Title: 5'-3' exoribonuclease 2 (dhp1), Schizosaccharomyces pombe [P40848]

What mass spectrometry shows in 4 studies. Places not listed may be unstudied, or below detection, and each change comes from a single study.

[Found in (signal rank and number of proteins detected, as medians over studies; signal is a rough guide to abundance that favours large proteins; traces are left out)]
cultured cells — rank 1300 of 3000 (2 studies, 1100 to 1400)

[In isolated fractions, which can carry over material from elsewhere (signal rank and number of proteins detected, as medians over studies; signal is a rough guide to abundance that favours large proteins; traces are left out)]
cultured cells, culture medium — rank 520 of 2800 (1 study)

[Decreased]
fission yeast p41-nmt1:slp1 cells grown in EMM; thiamine (5 h, slp1 repression) vs 0 h: 1.5x (n=4)
Schizosaccharomyces pombe whole-cell lysates; phosphate-free medium for 24 h vs before starvation: 1.4x